## Serum free fatty acids and bile acids in gallstone patients with the Liver Qi Stagnation pattern compared with healthy adults

Fasting serum from gallstone patients classed in traditional Chinese medicine as the 'Liver Qi Stagnation' syndrome pattern was compared with serum from healthy adults. Free fatty acids and bile acids were quantified by targeted reversed-phase liquid chromatography–tandem mass spectrometry. The liver sulfates bile acids as a detoxification route, and this becomes more prominent when bile flow is impaired.

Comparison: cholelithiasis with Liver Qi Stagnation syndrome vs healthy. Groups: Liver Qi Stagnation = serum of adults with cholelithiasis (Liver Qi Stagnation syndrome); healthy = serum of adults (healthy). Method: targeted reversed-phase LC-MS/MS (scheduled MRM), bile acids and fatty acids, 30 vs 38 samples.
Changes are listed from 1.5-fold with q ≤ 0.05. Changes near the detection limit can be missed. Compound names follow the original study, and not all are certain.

Of 81 compounds tested, 5 were higher and 5 lower in “Liver Qi Stagnation” than in “healthy”.

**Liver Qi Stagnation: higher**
Deoxycholic acid 3-sulfate: 2.3-fold, 21/30 agree, q=0.02; FA 16:1: 1.9-fold, 26/30 agree, q=0.002; Lithocholic acid 3-sulfate: 1.8-fold, 24/30 agree, q=0.008; FA 19:1: 1.6-fold, 26/30 agree, q=0.003; FA 20:2: 1.5-fold, 25/30 agree, q=0.0005.

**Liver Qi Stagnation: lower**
beta-Ursodeoxycholic acid: 5-fold, 26/30 agree, q=0.0003; Murideoxycholic acid: 4.2-fold, 26/30 agree, q=0.0003; 3-Epideoxycholic acid: 3.3-fold, 26/30 agree, q=0.0005; FA 10:0: 2.3-fold, 25/30 agree, q=0.01; Isochenodeoxycholic acid: 1.9-fold, 22/30 agree, q=0.01.

Sulfated secondary bile acids (deoxycholic and lithocholic acid 3-sulfates) are higher in patients. Several epimeric bile acids produced by gut bacteria, such as 3-epideoxycholic, murideoxycholic and isochenodeoxycholic acid, are lower, which suggests altered bacterial bile acid metabolism or bile flow.